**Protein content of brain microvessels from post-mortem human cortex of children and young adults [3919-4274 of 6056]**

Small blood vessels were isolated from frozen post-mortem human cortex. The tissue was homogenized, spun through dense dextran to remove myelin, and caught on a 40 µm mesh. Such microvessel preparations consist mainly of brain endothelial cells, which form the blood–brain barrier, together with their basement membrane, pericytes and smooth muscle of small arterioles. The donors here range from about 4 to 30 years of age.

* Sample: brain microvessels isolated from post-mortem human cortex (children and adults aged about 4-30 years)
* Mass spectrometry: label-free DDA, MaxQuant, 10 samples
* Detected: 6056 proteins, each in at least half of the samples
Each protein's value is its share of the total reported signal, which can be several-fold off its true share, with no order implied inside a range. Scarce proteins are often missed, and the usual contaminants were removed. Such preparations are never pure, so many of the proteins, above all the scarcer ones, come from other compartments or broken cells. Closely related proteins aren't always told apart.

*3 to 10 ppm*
A0A5H1ZRS2; A1BG (Alpha-1B-glycoprotein): known location: secreted; ABCB11 (Bile salt export pump): known location: apical cell membrane and recycling endosome membrane; ACBD5 (Acyl-CoA-binding domain-containing protein 5): known location: peroxisome; ACSS1 (Acetyl-coenzyme A synthetase 2-like, mitochondrial): known location: mitochondrion; AGPAT5 (1-acyl-sn-glycerol-3-phosphate acyltransferase epsilon): known location: endoplasmic reticulum and nucleus; AKAP9 (A-kinase anchor protein 9): known location: Golgi and cytoplasm; ALAD (Delta-aminolevulinic acid dehydratase): known location: cytoplasm and cytosol; ALG6 (Dolichyl pyrophosphate Man9GlcNAc2 alpha-1,3-glucosyltransferase): known location: endoplasmic reticulum; ALPK3 (Alpha-protein kinase 3): known location: nucleus; ANKIB1 (Ankyrin repeat and IBR domain-containing protein 1); ANKMY2 (Ankyrin repeat and MYND domain-containing protein 2): known location: cell projection and cilium; ANTXR1 (Anthrax toxin receptor 1): known location: cell membrane and cell projection; AP1G2 (AP-1 complex subunit gamma-like 2): known location: Golgi and cytoplasmic vesicle membrane; APBB2 (Amyloid beta precursor protein binding family B member 2): known location: endoplasmic reticulum and Golgi; APEH (Acylamino-acid-releasing enzyme): known location: cytoplasm; APOLD1 (Apolipoprotein L domain-containing protein 1): known location: cell membrane and cell junction; ARAF (Serine/threonine-protein kinase A-Raf); ARFIP1 (Arfaptin-1): known location: Golgi; ARHGAP5 (Rho GTPase-activating protein 5): known location: cytoplasm and cell membrane; ARHGAP6 (Rho GTPase-activating protein 6): known location: cytoplasm; ARHGEF16 (Rho guanine nucleotide exchange factor 16): known location: cytoplasm; ARNT2 (Aryl hydrocarbon receptor nuclear translocator 2): known location: nucleus; ASNS (Asparagine synthetase [glutamine-hydrolyzing]); ATG2B (Autophagy-related protein 2 homolog B): known location: preautophagosomal structure membrane and lipid droplet; ATP11A (Phospholipid-transporting ATPase IH): known location: cell membrane and early endosome.
BABAM2 (BRISC and BRCA1-A complex member 2): known location: cytoplasm and nucleus; BIN3 (Bridging integrator 3): known location: cytoplasm and cytoskeleton; BPI (Bactericidal permeability-increasing protein): known location: secreted and cytoplasmic granule membrane; BTAF1 (TATA-binding protein-associated factor 172): known location: nucleus; C17orf75 (Protein Njmu-R1): known location: Golgi and cytoplasmic vesicle; C19orf25 (UPF0449 protein C19orf25); C1QTNF4 (Complement C1q tumor necrosis factor-related protein 4): known location: secreted; C4B (Complement C4-B): known location: secreted and synapse; CABLES1 (CDK5 and ABL1 enzyme substrate 1): known location: nucleus and cytoplasm; CACNB4 (Voltage-dependent L-type calcium channel subunit beta-4); CALCRL (Calcitonin gene-related peptide type 1 receptor): known location: cell membrane; CAMSAP3 (Calmodulin-regulated spectrin-associated protein 3): known location: cytoplasm and cytoskeleton; CARM1 (Histone-arginine methyltransferase CARM1): known location: nucleus and cytoplasm; CARNS1 (Carnosine synthase 1); CASP1 (Caspase-1): known location: cytoplasm and cell membrane; CASP7 (Caspase-7): known location: cytoplasm and cytosol; CASQ2 (Calsequestrin-2): known location: sarcoplasmic reticulum lumen; CCDC85B (Coiled-coil domain-containing protein 85B): known location: nucleus and cytoplasm; CD38 (ADP-ribosyl cyclase/cyclic ADP-ribose hydrolase 1): known location: cell surface and membrane; CD74 (HLA class II histocompatibility antigen gamma chain): known location: cell membrane and endoplasmic reticulum; CHAMP1 (Chromosome alignment-maintaining phosphoprotein 1): known location: nucleus and chromosome; CLN6 (Ceroid-lipofuscinosis neuronal protein 6): known location: endoplasmic reticulum; CLNS1A (Methylosome subunit pICln): known location: cytoplasm and cytosol; CMTM6 (CKLF-like MARVEL transmembrane domain-containing protein 6): known location: cell membrane and early endosome membrane; CNNM2 (Metal transporter CNNM2): known location: cell membrane; CNOT11 (CCR4-NOT transcription complex subunit 11): known location: cytoplasm and nucleus.
COG1 (Conserved oligomeric Golgi complex subunit 1): known location: Golgi; COMMD10 (COMM domain-containing protein 10): known location: cytoplasm and nucleus; COPS8 (COP9 signalosome complex subunit 8): known location: cytoplasm and nucleus; CP (Ceruloplasmin): known location: secreted; CPE (Carboxypeptidase E): known location: cytoplasmic vesicle and secretory vesicle; CPT1C (Palmitoyl thioesterase CPT1C): known location: cell projection and dendrite; CRTAP (Cartilage-associated protein): known location: secreted and extracellular space; CSTB (Cystatin-B): known location: cytoplasm and nucleus; CTSC (Dipeptidyl peptidase 1): known location: lysosome; CUL2 (Cullin-2): known location: nucleus; CUX1 (Homeobox protein cut-like 1): known location: nucleus; DCAF1 (DDB1- and CUL4-associated factor 1): known location: cytoplasm and nucleus; DCTN5 (Dynactin subunit 5): known location: cytoplasm and cytoskeleton; DCTN6 (Dynactin subunit 6): known location: cytoplasm and cytoskeleton; DENND4B (DENN domain-containing protein 4B): known location: Golgi; DGLUCY (D-glutamate cyclase, mitochondrial): known location: mitochondrion; DHX29 (ATP-dependent RNA helicase DHX29): known location: cytoplasm; DNAAF5 (Dynein axonemal assembly factor 5): known location: cytoplasm and dynein axonemal particle; DNAJC19 (Mitochondrial import inner membrane translocase subunit TIM14): known location: mitochondrion; DUSP23 (Dual specificity protein phosphatase 23): known location: cytoplasm and cytosol; EHMT2 (Histone-lysine N-methyltransferase EHMT2): known location: nucleus and chromosome; EI24 (Etoposide-induced protein 2.4 homolog): known location: nucleus and cytoplasm; EIF4G3 (Eukaryotic translation initiation factor 4 gamma 3); ELAPOR2 (Endosome/lysosome-associated apoptosis and autophagy regulator family member 2): known location: cell membrane; EMC4 (ER membrane protein complex subunit 4): known location: endoplasmic reticulum; ERF (ETS domain-containing transcription factor ERF): known location: nucleus.
EVI5L (EVI5-like protein); EXOSC3 (Exosome complex component RRP40): known location: cytoplasm and nucleus; FAM8A1 (Protein FAM8A1): known location: membrane; FBXW11 (F-box/WD repeat-containing protein 11): known location: cytoplasm and nucleus; FCGBP (IgGFc-binding protein): known location: secreted; FIP1L1; FUNDC1 (FUN14 domain-containing protein 1): known location: mitochondrion; FUT8 (Alpha-(1,6)-fucosyltransferase): known location: Golgi; GAB1 (GRB2-associated-binding protein 1); GAS2L1 (GAS2-like protein 1): known location: cytoplasm and cytoskeleton; GFOD1 (Glucose-fructose oxidoreductase domain-containing protein 1): known location: secreted; GIPC3 (PDZ domain-containing protein GIPC3); GLO1 (Lactoylglutathione lyase); GNPAT (Dihydroxyacetone phosphate acyltransferase): known location: peroxisome; GP9 (Platelet glycoprotein IX): known location: membrane; GPRC5C (G-protein coupled receptor family C group 5 member C): known location: cell membrane and cytoplasmic vesicle membrane; GRHPR (Glyoxylate reductase/hydroxypyruvate reductase); GRK5 (G protein-coupled receptor kinase 5): known location: cytoplasm and nucleus; GSTM1 (Glutathione S-transferase Mu 1): known location: cytoplasm; GUCY1A1 (Guanylate cyclase soluble subunit alpha-1): known location: cytoplasm; HBQ1 (Hemoglobin subunit theta-1); HDHD2 (Haloacid dehalogenase-like hydrolase domain-containing protein 2); HECA (Headcase protein homolog); HELZ2 (3'-5' exoribonuclease HELZ2): known location: cytoplasm; HEXB (Beta-hexosaminidase subunit beta): known location: lysosome and cytoplasmic vesicle; HYCC2 (Hyccin 2): known location: cytoplasm and cytosol.
ICMT (Protein-S-isoprenylcysteine O-methyltransferase): known location: endoplasmic reticulum; INTS10 (Integrator complex subunit 10): known location: nucleus; INTS5 (Integrator complex subunit 5): known location: nucleus and cytoplasm; IRF2BP2 (Interferon regulatory factor 2-binding protein 2): known location: cytoplasm and nucleus; ITGA9 (Integrin alpha-9): known location: membrane; ITIH1 (Inter-alpha-trypsin inhibitor heavy chain H1): known location: secreted; ITM2B (Integral membrane protein 2B): known location: Golgi and cell membrane; KALRN (Kalirin): known location: cytoplasm and cytoskeleton; KCMF1 (E3 ubiquitin-protein ligase KCMF1): known location: cytoplasm and late endosome; KDM3B (Lysine-specific demethylase 3B): known location: nucleus; KIAA1671 (Uncharacterized protein KIAA1671); KIFAP3 (Kinesin-associated protein 3); LAMTOR2 (Ragulator complex protein LAMTOR2): known location: late endosome membrane and lysosome; LEPROTL1 (Leptin receptor overlapping transcript-like 1): known location: membrane; LIMD1 (LIM domain-containing protein 1): known location: cytoplasm and nucleus; LINGO1 (Leucine-rich repeat and immunoglobulin-like domain-containing nogo receptor-interacting protein 1): known location: cell membrane; LRBA (Lipopolysaccharide-responsive and beige-like anchor protein): known location: cell membrane and endoplasmic reticulum; LRRTM3 (Leucine-rich repeat transmembrane neuronal protein 3): known location: cell membrane and postsynaptic cell membrane; LSM6 (U6 snRNA-associated Sm-like protein LSm6): known location: cytoplasm and nucleus; MAEA (E3 ubiquitin-protein transferase MAEA): known location: cytoplasm and nucleus; MAN1A2 (Mannosyl-oligosaccharide 1,2-alpha-mannosidase IB): known location: Golgi; MAP2K6 (Dual specificity mitogen-activated protein kinase kinase 6): known location: nucleus and cytoplasm; MAP3K11 (Mitogen-activated protein kinase kinase kinase 11): known location: cytoplasm and cytoskeleton; MBNL2 (Muscleblind-like protein 2): known location: nucleus and cytoplasm; MDN1 (Midasin): known location: nucleus and nucleolus; MED12 (Mediator of RNA polymerase II transcription subunit 12): known location: nucleus.
MEF2C (Myocyte-specific enhancer factor 2C): known location: nucleus and cytoplasm; MERTK (Tyrosine-protein kinase Mer): known location: cell membrane; MEST (Mesoderm-specific transcript homolog protein): known location: endoplasmic reticulum; MFN1 (Mitofusin-1): known location: mitochondrion and cytoplasm; MLKL (Mixed lineage kinase domain-like protein): known location: cytoplasm and cell membrane; MOB2 (MOB kinase activator 2): known location: nucleus and cytoplasm; MOBP (Myelin-associated oligodendrocyte basic protein): known location: cytoplasm and perinuclear region; MRPL11 (Large ribosomal subunit protein uL11m): known location: mitochondrion; MRPL4 (Large ribosomal subunit protein uL4m): known location: mitochondrion; MRPL49 (Large ribosomal subunit protein mL49): known location: mitochondrion; MRPS22 (Small ribosomal subunit protein mS22): known location: mitochondrion; MRPS27 (Small ribosomal subunit protein mS27): known location: cytoplasm and mitochondrion; MRPS34 (Small ribosomal subunit protein mS34): known location: mitochondrion; MRPS7 (Small ribosomal subunit protein uS7m): known location: mitochondrion; MRPS9 (Small ribosomal subunit protein uS9m): known location: mitochondrion; MYO5C (Unconventional myosin-Vc); NASP (Nuclear autoantigenic sperm protein): known location: cytoplasm and nucleus; NAT1 (Arylamine N-acetyltransferase 1): known location: cytoplasm; NAT14 (Probable N-acetyltransferase 14): known location: membrane; NCOR2 (Nuclear receptor corepressor 2): known location: nucleus; NF2 (Merlin): known location: cell projection and filopodium membrane; NFIC (Nuclear factor 1 C-type): known location: nucleus; NFYB (Nuclear transcription factor Y subunit beta): known location: nucleus; NIPBL (Nipped-B-like protein): known location: nucleus and chromosome; NOC2L (Nucleolar complex protein 2 homolog): known location: nucleus and nucleoplasm; NOL6 (Nucleolar protein 6): known location: nucleus and nucleolus.
NOP10 (H/ACA ribonucleoprotein complex subunit 3): known location: nucleus and nucleolus; NRN1 (Neuritin): known location: cell membrane and synapse; NT5DC2 (5'-nucleotidase domain-containing protein 2): known location: cytoplasm; NT5DC3 (5'-nucleotidase domain-containing protein 3); NUP50 (Nuclear pore complex protein Nup50): known location: nucleus and nuclear pore complex; NUP54 (Nucleoporin p54): known location: nucleus and nuclear pore complex; NXF1 (Nuclear RNA export factor 1): known location: nucleus and nucleoplasm; NXPE2 (NXPE family member 2): known location: membrane; OGDHL (2-oxoglutarate dehydrogenase-like, mitochondrial): known location: mitochondrion; OLFM1 (Noelin): known location: secreted and synapse; ORMDL3 (ORM1-like protein 3): known location: endoplasmic reticulum; OXA1L (Mitochondrial inner membrane protein OXA1L): known location: mitochondrion; PAWR (PRKC apoptosis WT1 regulator protein): known location: cytoplasm and nucleus; PCDH18 (Protocadherin-18): known location: cell membrane; PCK2 (Phosphoenolpyruvate carboxykinase [GTP], mitochondrial): known location: mitochondrion; PDE1A (Dual specificity calcium/calmodulin-dependent 3',5'-cyclic nucleotide phosphodiesterase 1A); PDXP (Chronophin): known location: cytoplasm and cytosol; PES1 (Pescadillo homolog): known location: nucleus and nucleolus; PFDN6 (Prefoldin subunit 6); PFKFB2 (6-phosphofructo-2-kinase/fructose-2,6-bisphosphatase 2); PIGO (GPI ethanolamine phosphate transferase 3, catalytic subunit): known location: endoplasmic reticulum; PIP4P2 (Type 2 phosphatidylinositol 4,5-bisphosphate 4-phosphatase): known location: late endosome membrane and lysosome; PIP5K1A (Phosphatidylinositol 4-phosphate 5-kinase type-1 alpha): known location: cell membrane and cytoplasm; PLCH2 (1-phosphatidylinositol 4,5-bisphosphate phosphodiesterase eta-2): known location: cytoplasm and cell membrane; PLEKHA1 (Pleckstrin homology domain-containing family A member 1): known location: cytoplasm and cell membrane; PLXNA2 (Plexin-A2): known location: cell membrane.
POGLUT1 (Protein O-glucosyltransferase 1): known location: endoplasmic reticulum; POMT2 (Protein O-mannosyl-transferase 2): known location: endoplasmic reticulum; PPM1E (Protein phosphatase 1E): known location: nucleus and cytoplasm; PPP1R9A (Neurabin-1): known location: cytoplasm and cytoskeleton; PREX2 (Phosphatidylinositol 3,4,5-trisphosphate-dependent Rac exchanger 2 protein); PRF1 (Perforin-1): known location: cytolytic granule and secreted; PRKAB2 (5'-AMP-activated protein kinase subunit beta-2); PRTN3 (Proteinase 3); PSMB7 (Proteasome subunit beta type-7): known location: cytoplasm and nucleus; PSMB9 (Proteasome subunit beta type-9): known location: cytoplasm and nucleus; PSME2 (Proteasome activator complex subunit 2); PTCD3 (Small ribosomal subunit protein mS39): known location: mitochondrion; PTK2B (Protein-tyrosine kinase 2-beta): known location: cytoplasm and perinuclear region; PTPRM (Receptor-type tyrosine-protein phosphatase mu): known location: cell membrane; PTPRS (Receptor-type tyrosine-protein phosphatase S): known location: cell membrane and cell projection; PTTG1IP (Pituitary tumor-transforming gene 1 protein-interacting protein): known location: membrane and cytoplasm; RAB27B (Ras-related protein Rab-27B): known location: membrane and late endosome; RAB2B (Ras-related protein Rab-2B): known location: cell membrane and endoplasmic reticulum; RAB6A (Ras-related protein Rab-6A): known location: Golgi and cytoplasmic vesicle; RAF1 (RAF proto-oncogene serine/threonine-protein kinase): known location: cytoplasm and cell membrane; RBCK1 (RanBP-type and C3HC4-type zinc finger-containing protein 1); RBSN (Rabenosyn-5): known location: cell membrane and early endosome membrane; RCC1 (Regulator of chromosome condensation): known location: nucleus and chromosome; REPS1 (RalBP1-associated Eps domain-containing protein 1): known location: membrane and clathrin-coated pit; RFC4 (Replication factor C subunit 4): known location: nucleus; RFT1 (Man(5)GlcNAc(2)-PP-dolichol translocation protein RFT1): known location: endoplasmic reticulum.
RHOJ (Rho-related GTP-binding protein RhoJ): known location: cell membrane; RIOX1 (Ribosomal oxygenase 1): known location: nucleus and nucleolus; RNF123 (E3 ubiquitin-protein ligase RNF123): known location: cytoplasm; ROMO1 (Reactive oxygen species modulator 1): known location: mitochondrion; RPS6KA2 (Ribosomal protein S6 kinase alpha-2): known location: nucleus and cytoplasm; SAFB2 (Scaffold attachment factor B2): known location: cytoplasm and nucleus; SAP130 (Histone deacetylase complex subunit SAP130): known location: nucleus; SAV1 (Protein salvador homolog 1): known location: nucleus and cytoplasm; SBDS (Ribosome maturation protein SBDS): known location: cytoplasm and nucleus; SCAMP4 (Secretory carrier-associated membrane protein 4): known location: membrane; SCYL2 (SCY1-like protein 2): known location: cytoplasmic vesicle and clathrin-coated vesicle; SDSL (Serine dehydratase-like); SENP3 (Sentrin-specific protease 3): known location: nucleus and nucleolus; SHTN1 (Shootin-1): known location: perikaryon and cell projection; SIK3 (Serine/threonine-protein kinase SIK3): known location: cytoplasm; SLC25A23 (Mitochondrial adenyl nucleotide antiporter SLC25A23): known location: mitochondrion; SLC25A35 (Solute carrier family 25 member 35): known location: mitochondrion; SLC32A1 (Vesicular inhibitory amino acid transporter): known location: cytoplasmic vesicle membrane and presynapse; SLC5A3 (Sodium/myo-inositol cotransporter): known location: apical cell membrane and basolateral cell membrane; SMAP (Small acidic protein); SMC6 (Structural maintenance of chromosomes protein 6): known location: nucleus and chromosome; SMIM13 (Small integral membrane protein 13): known location: membrane; SMIM20 (Small integral membrane protein 20): known location: mitochondrion and secreted; SMYD3 (Histone-lysine N-methyltransferase SMYD3): known location: cytoplasm and nucleus; SNX15 (Sorting nexin-15): known location: cytoplasm and membrane; SNX8 (Sorting nexin-8): known location: early endosome membrane.
SORL1 (Sortilin-related receptor): known location: Golgi and endosome membrane; SOX18 (Transcription factor SOX-18): known location: nucleus; SREK1 (Splicing regulatory glutamine/lysine-rich protein 1): known location: nucleus; SRP19 (Signal recognition particle 19 kDa protein): known location: cytoplasm and nucleus; STAT5A (Signal transducer and activator of transcription 5A): known location: cytoplasm and nucleus; STK10 (Serine/threonine-protein kinase 10): known location: cell membrane; STMN2 (Stathmin-2): known location: cytoplasm and perinuclear region; STS (Steryl-sulfatase): known location: cytoplasmic vesicle and secretory vesicle; STX18 (Syntaxin-18): known location: endoplasmic reticulum and Golgi; SYNE3 (Nesprin-3): known location: nucleus and rough endoplasmic reticulum; TACC1 (Transforming acidic coiled-coil-containing protein 1): known location: cytoplasm and nucleus; TAF10 (Transcription initiation factor TFIID subunit 10): known location: nucleus; TAPT1 (Transmembrane anterior posterior transformation protein 1 homolog): known location: cytoplasm and cytoskeleton; TBC1D24 (TBC1 domain family member 24): known location: cell membrane and cytoplasm; TERF2 (Telomeric repeat-binding factor 2): known location: nucleus and chromosome; THBD (Thrombomodulin): known location: membrane; THOC6 (THO complex subunit 6): known location: nucleus; THSD7A (Thrombospondin type-1 domain-containing protein 7A): known location: cell membrane and cell projection; TIMMDC1 (Complex I assembly factor TIMMDC1, mitochondrial): known location: mitochondrion; TMED1 (Transmembrane emp24 domain-containing protein 1): known location: cell membrane and endoplasmic reticulum; TMEM120A (Transmembrane protein 120A): known location: cell membrane and nucleus; TMEM163 (Transmembrane protein 163): known location: cytoplasmic vesicle and secretory vesicle; TMEM259 (Membralin): known location: endoplasmic reticulum; TMEM50B (Transmembrane protein 50B): known location: endoplasmic reticulum and Golgi; TMEM63B (Mechanosensitive cation channel TMEM63B): known location: cell membrane and endoplasmic reticulum; TMEM68 (DGAT1/2-independent enzyme synthesizing storage lipids): known location: endoplasmic reticulum.
TMEM97 (Sigma intracellular receptor 2): known location: rough endoplasmic reticulum membrane and nucleus; TMX2 (Thioredoxin-related transmembrane protein 2): known location: endoplasmic reticulum and mitochondrion; TNRC6C (Trinucleotide repeat-containing gene 6C protein); TPD52 (Tumor protein D52); TRAF2 (TNF receptor-associated factor 2): known location: cytoplasm; TRIM16/TRIM16L (Tripartite motif-containing protein 16): known location: cytoplasm; TRIM32 (E3 ubiquitin-protein ligase TRIM32): known location: cytoplasm and mitochondrion; TRIM41 (E3 ubiquitin-protein ligase TRIM41): known location: cytoplasm and nucleus; TSPAN6 (Tetraspanin-6): known location: membrane; TTC17 (Tetratricopeptide repeat protein 17): known location: cytoplasm and cell membrane; TTYH3 (Protein tweety homolog 3): known location: cell membrane; TUBB1 (Tubulin beta-1 chain): known location: cytoplasm and cytoskeleton; TUBGCP6 (Gamma-tubulin complex component 6): known location: cytoplasm and cytoskeleton; TWF1 (Twinfilin-1): known location: cytoplasm and cytoskeleton; UBR3 (E3 ubiquitin-protein ligase UBR3): known location: membrane; UBR5 (E3 ubiquitin-protein ligase UBR5): known location: nucleus and cytoplasm; UNK (RING finger protein unkempt homolog): known location: cytoplasm; USE1 (Vesicle transport protein USE1): known location: endoplasmic reticulum; USP4 (Ubiquitin carboxyl-terminal hydrolase 4): known location: cytoplasm and nucleus; USP48 (Ubiquitin carboxyl-terminal hydrolase 48): known location: cytoplasm and nucleus; UVRAG (UV radiation resistance-associated gene protein): known location: late endosome and lysosome; VMP1 (Vacuole membrane protein 1): known location: endoplasmic reticulum and cell membrane; VPS37A (Vacuolar protein sorting-associated protein 37A): known location: late endosome membrane and nucleus; VPS37B (Vacuolar protein sorting-associated protein 37B): known location: late endosome membrane; WARS2 (Tryptophan--tRNA ligase, mitochondrial): known location: mitochondrion; WASL (Actin nucleation-promoting factor WASL): known location: cytoplasm and cytoskeleton.
WDR5 (WD repeat-containing protein 5): known location: nucleus; WWP2 (NEDD4-like E3 ubiquitin-protein ligase WWP2): known location: nucleus; XPO5 (Exportin-5): known location: nucleus and cytoplasm; YEATS2 (YEATS domain-containing protein 2): known location: nucleus; YIPF3 (Protein YIPF3): known location: cell membrane and cytoplasm; YTHDC2 (3'-5' RNA helicase YTHDC2): known location: cytoplasm and perinuclear region; ZC3H15 (Zinc finger CCCH domain-containing protein 15): known location: cytoplasm and nucleus; ZEB1 (Zinc finger E-box-binding homeobox 1): known location: nucleus; ZMIZ2/ZMIZ1 (Zinc finger MIZ domain-containing protein 2): known location: nucleus; ZNRD2 (Protein ZNRD2): known location: cytoplasm.

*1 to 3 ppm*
ABCD4 (Lysosomal cobalamin transporter ABCD4): known location: endoplasmic reticulum and lysosome; AFAP1 (Actin filament-associated protein 1): known location: cytoplasm and cytoskeleton; AFG2B (ATPase family gene 2 protein homolog B): known location: cytoplasm and cytoskeleton; AGO3 (Protein argonaute-3): known location: cytoplasm and p-body; AKR1D1 (Aldo-keto reductase family 1 member D1): known location: cytoplasm; ALG10/ALG10B (Dol-P-Glc:Glc(2)Man(9)GlcNAc(2)-PP-Dol alpha-1,2-glucosyltransferase): known location: endoplasmic reticulum; ARLN (Sarcoplasmic/endoplasmic reticulum calcium ATPase regulator ARLN): known location: endoplasmic reticulum; ASCC3 (Activating signal cointegrator 1 complex subunit 3): known location: nucleus and cytoplasm; ATP6V0A2 (V-type proton ATPase 116 kDa subunit a 2): known location: cell membrane and endosome membrane; BOK (Bcl-2-related ovarian killer protein): known location: mitochondrion and endoplasmic reticulum; BPNT2 (Golgi-resident adenosine 3',5'-bisphosphate 3'-phosphatase): known location: Golgi; BTBD17 (BTB/POZ domain-containing protein 17): known location: secreted; CCRL2 (C-C chemokine receptor-like 2): known location: cell membrane; CHD3 (Chromodomain-helicase-DNA-binding protein 3): known location: nucleus and pml body; DAZAP1 (DAZ-associated protein 1): known location: cytoplasm and nucleus; DENND1A (DENN domain-containing protein 1A): known location: cytoplasmic vesicle and clathrin-coated vesicle membrane; DNTTIP1 (Deoxynucleotidyltransferase terminal-interacting protein 1): known location: nucleus; DSC2 (Desmocollin-2): known location: cell membrane and cell junction; DTX3 (Probable E3 ubiquitin-protein ligase DTX3): known location: cytoplasm; FAM120B (Constitutive coactivator of peroxisome proliferator-activated receptor gamma): known location: nucleus; FAM162B (Protein FAM162B): known location: membrane; GABBR2 (Gamma-aminobutyric acid type B receptor subunit 2): known location: cell membrane and postsynaptic cell membrane.
GEMIN5 (Gem-associated protein 5): known location: nucleus and nucleoplasm; GXYLT1 (Glucoside xylosyltransferase 1): known location: membrane; IGF2BP2 (Insulin-like growth factor 2 mRNA-binding protein 2): known location: nucleus and cytoplasm; KLHDC8B (Kelch domain-containing protein 8B): known location: cytoplasm and midbody; LEO1 (RNA polymerase-associated protein LEO1): known location: nucleus; MAN1B1 (Endoplasmic reticulum mannosyl-oligosaccharide 1,2-alpha-mannosidase): known location: endoplasmic reticulum; MAPK11 (Mitogen-activated protein kinase 11): known location: cytoplasm and nucleus; MRPS16 (Small ribosomal subunit protein bS16m): known location: mitochondrion; MTX3 (Metaxin-3): known location: mitochondrion; MYH1 (Myosin-1): known location: cytoplasm and myofibril; NECAP1 (Adaptin ear-binding coat-associated protein 1): known location: cytoplasmic vesicle and clathrin-coated vesicle membrane; NOSIP (Nitric oxide synthase-interacting protein): known location: cytoplasm and nucleus; PAICS (Bifunctional phosphoribosylaminoimidazole carboxylase/phosphoribosylaminoimidazole succinocarboxamide synthetase); PALS1 (Protein PALS1): known location: Golgi and cell membrane; PAXBP1 (PAX3- and PAX7-binding protein 1): known location: nucleus; PDZD8 (PDZ domain-containing protein 8): known location: endoplasmic reticulum; PPP1R3D (Protein phosphatase 1 regulatory subunit 3D); PRG3 (Proteoglycan 3): known location: cytoplasmic granule; PRPF38B (Pre-mRNA-splicing factor 38B): known location: nucleus; PRPH (Peripherin): known location: cytoplasm and cytoskeleton; PSMB6 (Proteasome subunit beta type-6): known location: cytoplasm and nucleus; RAC3 (Ras-related C3 botulinum toxin substrate 3): known location: cytoplasm and endomembrane system.
RAP2C (Ras-related protein Rap-2c): known location: cytoplasm and recycling endosome membrane; RNASE3 (Eosinophil cationic protein): known location: secreted; SEC24D (Protein transport protein Sec24D): known location: cytoplasmic vesicle and copii-coated vesicle membrane; SLC4A2 (Anion exchange protein 2): known location: apical cell membrane and basolateral cell membrane; SLC7A14 (Solute carrier family 7 member 14): known location: lysosome; SLFN11 (Schlafen family member 11): known location: nucleus and chromosome; SMAD2 (Mothers against decapentaplegic homolog 2): known location: cytoplasm and nucleus; SMARCC1 (SWI/SNF complex subunit SMARCC1): known location: nucleus and cytoplasm; SUOX (Sulfite oxidase, mitochondrial): known location: mitochondrion; SUPV3L1 (ATP-dependent RNA helicase SUPV3L1, mitochondrial): known location: nucleus and mitochondrion; TBCEL (Tubulin-specific chaperone cofactor E-like protein): known location: cytoplasm and cytoskeleton; TBRG4 (FAST kinase domain-containing protein 4): known location: mitochondrion; TMEM70 (Transmembrane protein 70, mitochondrial): known location: mitochondrion; TXLNA (Alpha-taxilin); VPS36 (Vacuolar protein-sorting-associated protein 36): known location: cytoplasm and endosome; ZCCHC8 (Zinc finger CCHC domain-containing protein 8): known location: nucleus and nucleoplasm.